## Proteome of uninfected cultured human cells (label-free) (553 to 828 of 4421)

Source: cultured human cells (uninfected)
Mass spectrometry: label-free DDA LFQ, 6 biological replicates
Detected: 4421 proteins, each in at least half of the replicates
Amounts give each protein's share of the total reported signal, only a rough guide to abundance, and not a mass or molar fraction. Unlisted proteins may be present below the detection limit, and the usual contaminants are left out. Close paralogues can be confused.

553. DCTN1 (Dynactin subunit 1) [Q14203]  0.034%
554. SAE1 (SUMO-activating enzyme subunit 1) [Q9UBE0]  0.034%
555. LARS1 (Leucine--tRNA ligase, cytoplasmic) [Q9P2J5]  0.034%
556. APEX1 (DNA repair nuclease/redox regulator APEX1) [P27695]  0.034%
557. TP53 (Cellular tumor antigen p53) [P04637]  0.034%
558. SNRPA1 (U2 small nuclear ribonucleoprotein A') [P09661]  0.034%
559. XRN2 (5'-3' exoribonuclease 2) [Q9H0D6]  0.033%
560. CAPZA1 (F-actin-capping protein subunit alpha-1) [P52907]  0.033%
561. DCTPP1 (dCTP pyrophosphatase 1) [Q9H773]  0.033%
562. CDK1 (Cyclin-dependent kinase 1) [P06493]  0.033%
563. CDKN2A (Cyclin-dependent kinase inhibitor 2A) [P42771]  0.033%
564. SNX2 (Sorting nexin-2) [O60749]  0.033%
565. CDV3 (Protein CDV3 homolog) [Q9UKY7]  0.033%
566. ENAH (Protein enabled homolog) [A0A0U1RRM6]  0.033%
567. HSP90AB2P (Putative heat shock protein HSP 90-beta 2) [Q58FF8]  0.033%
568. ARCN1 (Coatomer subunit delta) [P48444]  0.033%
569. PSMC2 (26S proteasome regulatory subunit 7) [P35998]  0.033%
570. GTPBP4 (GTP-binding protein 4) [Q9BZE4]  0.033%
571. DARS1 (Aspartate--tRNA ligase, cytoplasmic) [P14868]  0.033%
572. EIF5B (Eukaryotic translation initiation factor 5B) [O60841]  0.033%
573. UBE2L3 (Ubiquitin-conjugating enzyme E2 L3) [P68036]  0.033%
574. AIMP1 (Aminoacyl tRNA synthase complex-interacting multifunctional protein 1) [Q12904]  0.033%
575. NPEPPS (Puromycin-sensitive aminopeptidase) [P55786]  0.033%
576. RAB7A (Ras-related protein Rab-7a) [P51149]  0.032%
577. TRMT10C (tRNA methyltransferase 10 homolog C) [Q7L0Y3]  0.032%
578. SNW1 (SNW domain-containing protein 1) [Q13573]  0.032%
579. CAP1 (Adenylyl cyclase-associated protein 1) [Q01518]  0.032%
580. RBM39 (RNA-binding protein 39) [Q14498]  0.032%
581. SNU13 (NHP2-like protein 1) [P55769]  0.032%
582. KTN1 (Kinectin) [Q86UP2]  0.032%
583. ESD (S-formylglutathione hydrolase) [P10768]  0.032%
584. EIF3G (Eukaryotic translation initiation factor 3 subunit G) [O75821]  0.032%
585. LARP1 (La-related protein 1) [Q6PKG0]  0.032%
586. TRA2A (Transformer-2 protein homolog alpha) [Q13595]  0.031%
587. MDC1 (Mediator of DNA damage checkpoint protein 1) [Q14676]  0.031%
588. HPRT1 (Hypoxanthine-guanine phosphoribosyltransferase) [P00492]  0.031%
589. EIF4G2 (Eukaryotic translation initiation factor 4 gamma 2) [P78344]  0.031%
590. TARS1 (Threonine--tRNA ligase 1, cytoplasmic) [P26639]  0.031%
591. PSPC1 (Paraspeckle component 1) [Q8WXF1]  0.031%
592. HP1BP3 (Heterochromatin protein 1-binding protein 3) [Q5SSJ5]  0.031%
593. UBA2 (SUMO-activating enzyme subunit 2) [Q9UBT2]  0.03%
594. SFXN1 (Sideroflexin-1) [Q9H9B4]  0.03%
595. ABCF1 (ATP-binding cassette sub-family F member 1) [Q8NE71]  0.03%
596. MTHFD2 (Bifunctional methylenetetrahydrofolate dehydrogenase/cyclohydrolase, mitochondrial) [P13995]  0.03%
597. NSUN2 (RNA cytosine C(5)-methyltransferase NSUN2) [Q08J23]  0.03%
598. SF3A2 (Splicing factor 3A subunit 2) [Q15428]  0.03%
599. EPB41L2 (Band 4.1-like protein 2) [O43491]  0.03%
600. MARS1 (Methionine--tRNA ligase, cytoplasmic) [P56192]  0.03%
601. TIMM44 (Mitochondrial import inner membrane translocase subunit TIM44) [O43615]  0.03%
602. UQCRB (Cytochrome b-c1 complex subunit 7) [P14927]  0.03%
603. EIF1 (Eukaryotic translation initiation factor 1) [P41567]  0.03%
604. LRRC47 (Leucine-rich repeat-containing protein 47) [Q8N1G4]  0.03%
605. EIF3E (Eukaryotic translation initiation factor 3 subunit E) [P60228]  0.03%
606. VARS1 (Valine--tRNA ligase) [P26640]  0.03%
607. EIF2S1 (Eukaryotic translation initiation factor 2 subunit 1) [P05198]  0.029%
608. U2SURP (U2 snRNP-associated SURP motif-containing protein) [O15042]  0.029%
609. DHX15 (ATP-dependent RNA helicase DHX15) [O43143]  0.029%
610. ABCF2 (ATP-binding cassette sub-family F member 2) [Q9UG63]  0.029%
611. PSIP1 (PC4 and SFRS1-interacting protein) [O75475]  0.029%
612. SRP9 (Signal recognition particle 9 kDa protein) [P49458]  0.029%
613. DEK (Protein DEK) [P35659]  0.029%
614. CAND1 (Cullin-associated NEDD8-dissociated protein 1) [Q86VP6]  0.029%
615. HSD17B4 (Peroxisomal multifunctional enzyme type 2) [P51659]  0.029%
616. NAA15 (N-alpha-acetyltransferase 15, NatA auxiliary subunit) [Q9BXJ9]  0.029%
617. SLC25A3 (Solute carrier family 25 member 3) [Q00325]  0.028%
618. NAA10 (N-alpha-acetyltransferase 10) [P41227]  0.028%
619. RBM25 (RNA-binding protein 25) [P49756]  0.028%
620. RBM28 (RNA-binding protein 28) [Q9NW13]  0.028%
621. ACADM (Medium-chain specific acyl-CoA dehydrogenase, mitochondrial) [P11310]  0.028%
622. ACO2 (Aconitate hydratase, mitochondrial) [Q99798]  0.028%
623. HNRNPUL1 (Heterogeneous nuclear ribonucleoprotein U-like protein 1) [Q9BUJ2]  0.028%
624. JPT1 (Jupiter microtubule associated homolog 1) [Q9UK76]  0.028%
625. FABP5 (Fatty acid-binding protein 5) [Q01469]  0.028%
626. CSTF2 (Cleavage stimulation factor subunit 2) [P33240]  0.028%
627. PDLIM1 (PDZ and LIM domain protein 1) [O00151]  0.028%
628. SRP72 (Signal recognition particle subunit SRP72) [O76094]  0.028%
629. ATP5ME (ATP synthase F(0) complex subunit e, mitochondrial) [P56385]  0.028%
630. CKMT1A (Creatine kinase U-type, mitochondrial) [P12532]  0.028%
631. SON (Protein SON) [P18583]  0.028%
632. PRPF6 (Pre-mRNA-processing factor 6) [O94906]  0.028%
633. NUDT21 (Cleavage and polyadenylation specificity factor subunit 5) [O43809]  0.028%
634. PYCR2 (Pyrroline-5-carboxylate reductase 2) [Q96C36]  0.027%
635. EIF3H (Eukaryotic translation initiation factor 3 subunit H) [O15372]  0.027%
636. ZNF326 (DBIRD complex subunit ZNF326) [Q5BKZ1]  0.027%
637. CLTA (Clathrin light chain A) [P09496]  0.027%
638. WARS1 (Tryptophan--tRNA ligase, cytoplasmic) [P23381]  0.027%
639. ATP2A2 (Sarcoplasmic/endoplasmic reticulum calcium ATPase 2) [P16615]  0.027%
640. EDF1 (Endothelial differentiation-related factor 1) [O60869]  0.027%
641. UBE2N (Ubiquitin-conjugating enzyme E2 N) [P61088]  0.027%
642. MTPN (Myotrophin) [P58546]  0.027%
643. CTPS1 (CTP synthase 1) [P17812]  0.027%
644. IPO5 (Importin-5) [O00410]  0.027%
645. DSP (Desmoplakin) [P15924]  0.027%
646. PDHB (Pyruvate dehydrogenase E1 component subunit beta, mitochondrial) [P11177]  0.027%
647. SCP2 (Sterol carrier protein 2) [P22307]  0.027%
648. IK (Protein Red) [Q13123]  0.026%
649. HMGN1 (Non-histone chromosomal protein HMG-14) [P05114]  0.026%
650. DNMT1 (DNA (cytosine-5)-methyltransferase 1) [P26358]  0.026%
651. RBM8A (RNA-binding protein 8A) [Q9Y5S9]  0.026%
652. CORO1C (Coronin-1C) [Q9ULV4]  0.026%
653. DSG2 (Desmoglein-2) [Q14126]  0.026%
654. ACTN1 (Alpha-actinin-1) [P12814]  0.026%
655. COX5B (Cytochrome c oxidase subunit 5B, mitochondrial) [P10606]  0.026%
656. PSMD4 (26S proteasome non-ATPase regulatory subunit 4) [P55036]  0.026%
657. PSMB1 (Proteasome subunit beta type-1) [P20618]  0.026%
658. CAD (Multifunctional protein CAD) [P27708]  0.026%
659. ADH5 (Alcohol dehydrogenase class-3) [P11766]  0.026%
660. ACAT2 (Acetyl-CoA acetyltransferase, cytosolic) [Q9BWD1]  0.026%
661. NAP1L4 (Nucleosome assembly protein 1-like 4) [Q99733]  0.026%
662. MTREX (Exosome RNA helicase MTR4) [P42285]  0.025%
663. MRI1 (Methylthioribose-1-phosphate isomerase) [Q9BV20]  0.025%
664. AKAP12 (A-kinase anchor protein 12) [Q02952]  0.025%
665. TUBB8 (Tubulin beta-8 chain) [Q3ZCM7]  0.025%
666. CPOX (Oxygen-dependent coproporphyrinogen-III oxidase, mitochondrial) [P36551]  0.025%
667. DDT/DDTL (D-dopachrome decarboxylase) [P30046]  0.025%
668. DDX42 (ATP-dependent RNA helicase DDX42) [Q86XP3]  0.025%
669. EIF2S2 (Eukaryotic translation initiation factor 2 subunit 2) [P20042]  0.025%
670. DDB1 (DNA damage-binding protein 1) [Q16531]  0.025%
671. GATAD2B (Transcriptional repressor p66-beta) [Q8WXI9]  0.025%
672. SRP68 (Signal recognition particle subunit SRP68) [Q9UHB9]  0.025%
673. PSMD7 (26S proteasome non-ATPase regulatory subunit 7) [P51665]  0.025%
674. UBE2V2 (Ubiquitin-conjugating enzyme E2 variant 2) [Q15819]  0.025%
675. CAPZB (F-actin-capping protein subunit beta) [B1AK87]  0.024%
676. PFDN6 (Prefoldin subunit 6) [O15212]  0.024%
677. PRRC2A (Protein PRRC2A) [P48634]  0.024%
678. DKC1 (H/ACA ribonucleoprotein complex subunit DKC1) [O60832]  0.024%
679. PSMD2 (26S proteasome non-ATPase regulatory subunit 2) [Q13200]  0.024%
680. PSMD1 (26S proteasome non-ATPase regulatory subunit 1) [Q99460]  0.024%
681. YWHAG (14-3-3 protein gamma) [P61981]  0.024%
682. VDAC3 (Non-selective voltage-gated ion channel VDAC3) [Q9Y277]  0.024%
683. ATP5F1E (ATP synthase F(1) complex subunit epsilon, mitochondrial) [P56381]  0.024%
684. SF3B5 (Splicing factor 3B subunit 5) [Q9BWJ5]  0.024%
685. COX6C (Cytochrome c oxidase subunit 6C) [P09669]  0.024%
686. SNX3 (Sorting nexin-3) [O60493]  0.024%
687. DAZAP1 (DAZ-associated protein 1) [Q96EP5]  0.024%
688. RNPS1 (RNA-binding protein with serine-rich domain 1) [Q15287]  0.024%
689. FAM50A (Protein FAM50A) [Q14320]  0.024%
690. HNRNPUL2 (Heterogeneous nuclear ribonucleoprotein U-like protein 2) [Q1KMD3]  0.024%
691. CTSD (Cathepsin D) [P07339]  0.024%
692. KARS1 (Lysine--tRNA ligase) [Q15046]  0.023%
693. CSNK2A1/CSNK2A3 (Casein kinase II subunit alpha) [P68400]  0.023%
694. LBR (Delta(14)-sterol reductase LBR) [Q14739]  0.023%
695. TAF15 (TATA-binding protein-associated factor 2N) [Q92804]  0.023%
696. FARSA (Phenylalanine--tRNA ligase alpha subunit) [Q9Y285]  0.023%
697. EIF5 (Eukaryotic translation initiation factor 5) [P55010]  0.023%
698. BZW1 (eIF5-mimic protein 2) [Q7L1Q6]  0.023%
699. SUPT5H (Transcription elongation factor SPT5) [O00267]  0.023%
700. SERPINH1 (Serpin H1) [P50454]  0.023%
701. SRSF10 (Serine/arginine-rich splicing factor 10) [O75494]  0.023%
702. VBP1 (Prefoldin subunit 3) [P61758]  0.023%
703. ADSS2 (Adenylosuccinate synthetase isozyme 2) [P30520]  0.023%
704. TRMT112 (Multifunctional methyltransferase subunit TRM112-like protein) [Q9UI30]  0.023%
705. CCAR2 (Cell cycle and apoptosis regulator protein 2) [Q8N163]  0.023%
706. APRT (Adenine phosphoribosyltransferase) [P07741]  0.023%
707. BAZ1B (Tyrosine-protein kinase BAZ1B) [Q9UIG0]  0.023%
708. ATP6V1A (V-type proton ATPase catalytic subunit A) [P38606]  0.023%
709. BUB3 (Mitotic checkpoint protein BUB3) [O43684]  0.023%
710. IARS1 (Isoleucine--tRNA ligase, cytoplasmic) [P41252]  0.023%
711. LYAR (Cell growth-regulating nucleolar protein) [Q9NX58]  0.023%
712. RRS1 (Ribosome biogenesis regulatory protein homolog) [Q15050]  0.023%
713. ADSL (Adenylosuccinate lyase) [P30566]  0.023%
714. ALDH9A1 (4-trimethylaminobutyraldehyde dehydrogenase) [P49189]  0.023%
715. API5 (Apoptosis inhibitor 5) [Q9BZZ5]  0.023%
716. PABPN1 (Polyadenylate-binding protein 2) [Q86U42]  0.023%
717. CHERP (Calcium homeostasis endoplasmic reticulum protein) [Q8IWX8]  0.023%
718. BANF1 (Barrier-to-autointegration factor) [O75531]  0.023%
719. EDC4 (Enhancer of mRNA-decapping protein 4) [Q6P2E9]  0.022%
720. YWHAH (14-3-3 protein eta) [Q04917]  0.022%
721. SUCLG1 (Succinate--CoA ligase [ADP/GDP-forming] subunit alpha, mitochondrial) [P53597]  0.022%
722. LONP1 (Lon protease homolog, mitochondrial) [P36776]  0.022%
723. WBP11 (WW domain-binding protein 11) [Q9Y2W2]  0.022%
724. FTSJ3 (pre-rRNA 2'-O-ribose RNA methyltransferase FTSJ3) [Q8IY81]  0.022%
725. DBNL (Drebrin-like protein) [Q9UJU6]  0.022%
726. RDX (Radixin) [P35241]  0.022%
727. GSTO1 (Glutathione S-transferase omega-1) [P78417]  0.022%
728. PSMD3 (26S proteasome non-ATPase regulatory subunit 3) [O43242]  0.022%
729. RRP12 (RRP12-like protein) [Q5JTH9]  0.022%
730. NUP153 (Nuclear pore complex protein Nup153) [P49790]  0.022%
731. HNRNPH2 (Heterogeneous nuclear ribonucleoprotein H2) [P55795]  0.022%
732. NEDD8 (Ubiquitin-like protein NEDD8) [Q15843]  0.022%
733. MAGOHB (Protein mago nashi homolog 2) [Q96A72]  0.022%
734. GOT1 (Aspartate aminotransferase, cytoplasmic) [P17174]  0.022%
735. PSMB5 (Proteasome subunit beta type-5) [P28074]  0.022%
736. SEPTIN9 (Septin-9) [Q9UHD8]  0.022%
737. PSMB6 (Proteasome subunit beta type-6) [P28072]  0.022%
738. MSH6 (DNA mismatch repair protein Msh6) [P52701]  0.022%
739. ANXA11 (Annexin A11) [P50995]  0.022%
740. SDHB (Succinate dehydrogenase [ubiquinone] iron-sulfur subunit, mitochondrial) [P21912]  0.022%
741. POLDIP3 (Polymerase delta-interacting protein 3) [Q9BY77]  0.021%
742. METAP2 (Methionine aminopeptidase 2) [P50579]  0.021%
743. MRPL11 (Large ribosomal subunit protein uL11m) [Q9Y3B7]  0.021%
744. PITPNB (Phosphatidylinositol transfer protein beta isoform) [P48739]  0.021%
745. LTA4H (Leukotriene A-4 hydrolase) [P09960]  0.021%
746. YTHDF2 (YTH domain-containing family protein 2) [Q9Y5A9]  0.021%
747. PRPF40A (Pre-mRNA-processing factor 40 homolog A) [O75400]  0.021%
748. GNL2 (Nucleolar GTP-binding protein 2) [Q13823]  0.021%
749. FSCN1 (Fascin) [Q16658]  0.021%
750. FKBP1A (Peptidyl-prolyl cis-trans isomerase FKBP1A) [P62942]  0.021%
751. RRP1 (Ribosomal RNA processing protein 1 homolog A) [P56182]  0.021%
752. UTP14A (U3 small nucleolar RNA-associated protein 14 homolog A) [Q9BVJ6]  0.021%
753. AMOT (Angiomotin) [Q4VCS5]  0.021%
754. DDX27 (Probable ATP-dependent RNA helicase DDX27) [Q96GQ7]  0.021%
755. WDR1 (WD repeat-containing protein 1) [O75083]  0.021%
756. SNRNP40 (U5 small nuclear ribonucleoprotein 40 kDa protein) [Q96DI7]  0.021%
757. ACP1 (Low molecular weight phosphotyrosine protein phosphatase) [P24666]  0.021%
758. PSMA4 (Proteasome subunit alpha type-4) [P25789]  0.021%
759. HTATSF1 (17S U2 SnRNP complex component HTATSF1) [O43719]  0.021%
760. ERP44 (Endoplasmic reticulum resident protein 44) [Q9BS26]  0.021%
761. PSMD6 (26S proteasome non-ATPase regulatory subunit 6) [Q15008]  0.021%
762. YTHDC1 (YTH domain-containing family protein) [J3QR07]  0.021%
763. CHTOP (Chromatin target of PRMT1 protein) [Q9Y3Y2]  0.021%
764. MRPS9 (Small ribosomal subunit protein uS9m) [P82933]  0.021%
765. PIN1 (Peptidyl-prolyl cis-trans isomerase NIMA-interacting 1) [Q13526]  0.021%
766. PDAP1 (28 kDa heat- and acid-stable phosphoprotein) [Q13442]  0.021%
767. CPNE3 (Copine-3) [O75131]  0.02%
768. EBNA1BP2 (Probable rRNA-processing protein EBP2) [Q99848]  0.02%
769. MRPS7 (Small ribosomal subunit protein uS7m) [Q9Y2R9]  0.02%
770. SAP18 (Histone deacetylase complex subunit SAP18) [O00422]  0.02%
771. HMGA1 (High mobility group protein HMG-I/HMG-Y) [P17096]  0.02%
772. ATP5PF (ATP synthase peripheral stalk subunit F6, mitochondrial) [P18859]  0.02%
773. RAD50 (DNA repair protein RAD50) [Q92878]  0.02%
774. SOD2 (Superoxide dismutase [Mn], mitochondrial) [P04179]  0.02%
775. UQCRH (Cytochrome b-c1 complex subunit 6, mitochondrial) [P07919]  0.02%
776. TMA7 (Translation machinery-associated protein 7) [Q9Y2S6]  0.02%
777. BSG (Basigin) [P35613]  0.02%
778. NDUFS3 (NADH dehydrogenase [ubiquinone] iron-sulfur protein 3, mitochondrial) [O75489]  0.02%
779. UBA52 (Ubiquitin-ribosomal protein eL40 fusion protein) [P62987]  0.02%
780. USO1 (General vesicular transport factor p115) [O60763]  0.02%
781. RAVER1 (Ribonucleoprotein PTB-binding 1) [Q8IY67]  0.02%
782. TCEA1 (Transcription elongation factor A protein 1) [P23193]  0.02%
783. GLRX3 (Glutaredoxin-3) [O76003]  0.02%
784. RAB5C (Ras-related protein Rab-5C) [P51148]  0.02%
785. UBE2M (NEDD8-conjugating enzyme Ubc12) [P61081]  0.02%
786. CNN3 (Calponin-3) [Q15417]  0.02%
787. COPB2 (Coatomer subunit beta') [P35606]  0.02%
788. NKRF (NF-kappa-B-repressing factor) [O15226]  0.02%
789. NAT10 (RNA cytidine acetyltransferase) [Q9H0A0]  0.02%
790. PRPF3 (U4/U6 small nuclear ribonucleoprotein Prp3) [O43395]  0.02%
791. NOC3L (Nucleolar complex protein 3 homolog) [Q8WTT2]  0.02%
792. SH3GL1 (Endophilin-A2) [Q99961]  0.02%
793. PNPT1 (Polyribonucleotide nucleotidyltransferase 1, mitochondrial) [Q8TCS8]  0.02%
794. JPT2 (Jupiter microtubule associated homolog 2) [Q9H910]  0.02%
795. TMA16 (Translation machinery-associated protein 16) [Q96EY4]  0.019%
796. PFDN5 (Prefoldin subunit 5) [Q99471]  0.019%
797. PFKM (ATP-dependent 6-phosphofructokinase, muscle type) [P08237]  0.019%
798. RNF40 (E3 ubiquitin-protein ligase BRE1B) [O75150]  0.019%
799. NDUFB10 (NADH dehydrogenase [ubiquinone] 1 beta subcomplex subunit 10) [O96000]  0.019%
800. NARS1 (Asparagine--tRNA ligase, cytoplasmic) [O43776]  0.019%
801. TOMM34 (Mitochondrial import receptor subunit TOM34) [Q15785]  0.019%
802. ARF1/ARF3 (ADP-ribosylation factor 1) [P84077]  0.019%
803. PUM1 (Pumilio homolog 1) [Q14671]  0.019%
804. YLPM1 (YLP motif-containing protein 1) [P49750]  0.019%
805. SBDS (Ribosome maturation protein SBDS) [Q9Y3A5]  0.019%
806. PYCR1 (Pyrroline-5-carboxylate reductase 1, mitochondrial) [P32322]  0.019%
807. ALDH7A1 (Alpha-aminoadipic semialdehyde dehydrogenase) [P49419]  0.019%
808. NUP98 (Nuclear pore complex protein Nup98-Nup96) [P52948]  0.019%
809. CALU (Calumenin) [O43852]  0.019%
810. DYNC1LI1 (Cytoplasmic dynein 1 light intermediate chain 1) [Q9Y6G9]  0.019%
811. PMPCA (Mitochondrial-processing peptidase subunit alpha) [Q10713]  0.019%
812. STUB1 (E3 ubiquitin-protein ligase CHIP) [Q9UNE7]  0.019%
813. SEPTIN11 (Septin-11) [Q9NVA2]  0.019%
814. BCAS2 (Pre-mRNA-splicing factor SPF27) [O75934]  0.019%
815. SUPT6H (Transcription elongation factor SPT6) [Q7KZ85]  0.019%
816. RAD23B (UV excision repair protein RAD23 homolog B) [P54727]  0.019%
817. HSPA4L (Heat shock 70 kDa protein 4L) [O95757]  0.019%
818. HADH (Hydroxyacyl-coenzyme A dehydrogenase, mitochondrial) [Q16836]  0.019%
819. NSF (Vesicle-fusing ATPase) [P46459]  0.019%
820. MRPL15 (Large ribosomal subunit protein uL15m) [Q9P015]  0.019%
821. HDGFL2 (Hepatoma-derived growth factor-related protein 2) [Q7Z4V5]  0.019%
822. ELAC2 (Zinc phosphodiesterase ELAC protein 2) [Q9BQ52]  0.019%
823. GLUL (Glutamine synthetase) [P15104]  0.019%
824. PIN4 (Peptidyl-prolyl cis-trans isomerase NIMA-interacting 4) [Q9Y237]  0.019%
825. GATD3 (Glutamine amidotransferase class 1 domain containing 3) [H7C2G3]  0.019%
826. ETF1 (Eukaryotic peptide chain release factor subunit 1) [P62495]  0.019%
827. RCN1 (Reticulocalbin-1) [Q15293]  0.018%
828. POLR2A (DNA-directed RNA polymerase II subunit RPB1) [P24928]  0.018%